== Caenorhabditis elegans Heat Shock Protein (hsp-70) ==

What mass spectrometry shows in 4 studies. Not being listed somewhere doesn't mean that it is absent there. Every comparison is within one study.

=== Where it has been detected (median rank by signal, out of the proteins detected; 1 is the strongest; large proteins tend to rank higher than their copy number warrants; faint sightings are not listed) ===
whole organism [#390 of 4900 (2 studies, 340 to 450)]

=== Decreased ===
adult day 12 vs adult day 2, both control RNAi [whole adult Caenorhabditis elegans worms fed E. coli HT115]: 2.6× (n=5)

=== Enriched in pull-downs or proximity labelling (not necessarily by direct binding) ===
SUTU-7::TurboID pull-down vs SEC-61.B TurboID control [streptavidin pull-downs of biotinylated proteins from whole L4/young adult Caenorhabditis elegans MP3 strain]: 2.6× (n=3)
SUTU-7::TurboID pull-down in maco-1 mutant vs SEC-61.B TurboID control [streptavidin pull-downs of biotinylated proteins from whole L4/young adult Caenorhabditis elegans MP3 strain]: 2.7× (n=3)